Title: Protein virilizer homolog (VIR) in Arabidopsis thaliana [F4J8G7]

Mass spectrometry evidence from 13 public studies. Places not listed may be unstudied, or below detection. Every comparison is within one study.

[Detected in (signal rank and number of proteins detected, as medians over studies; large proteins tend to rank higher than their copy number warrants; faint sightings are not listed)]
embryo	no. 570 of 1900 (1 study)
whole plant	no. 4200 of 10000 (1 study)
seedling	no. 3200 of 5400 (2 studies)
root	no. 3500 of 6200 (2 studies, 2800 to 4300)
seed	no. 4400 of 7800 (1 study)

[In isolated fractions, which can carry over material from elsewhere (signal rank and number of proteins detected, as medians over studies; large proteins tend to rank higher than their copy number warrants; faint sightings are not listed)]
leaf nuclei, nuclear extract	no. 460 of 1600 (1 study)

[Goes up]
whole seedlings of Arabidopsis thaliana Col-0 grown 3 days in the dark; 72 h white light vs 0 h (etiolated): 19-fold (n=3)

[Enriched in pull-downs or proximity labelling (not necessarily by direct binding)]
anti-GFP pull-downs from nuclei-enriched extracts of leaves of transgenic Arabidopsis thaliana plants; TRB1-GFP pull-down vs EDS1-GFP background control: quantified only in TRB1-GFP (n=3)
anti-GFP pull-downs from nuclei-enriched extracts of leaves of transgenic Arabidopsis thaliana plants; TRB3-GFP pull-down vs EDS1-GFP background control: quantified only in TRB3-GFP (n=3)
GFP-Trap pull-downs from crosslinked nuclei of 2-week-old Arabidopsis thaliana seedlings; HAKAI-GFP pull-down vs wild-type control: quantified only in HAKAI-GFP (n=2)
streptavidin pull-downs from 10-day-old Arabidopsis thaliana seedlings; SR45-TurboID vs TurboID-YFP control: 2.2-fold (n=3)
streptavidin pull-downs from biotin-treated Arabidopsis thaliana seedlings expressing TurboID fusions; RSB-TurboID pull-down vs YFP-TurboID control: 2.6-fold (n=3)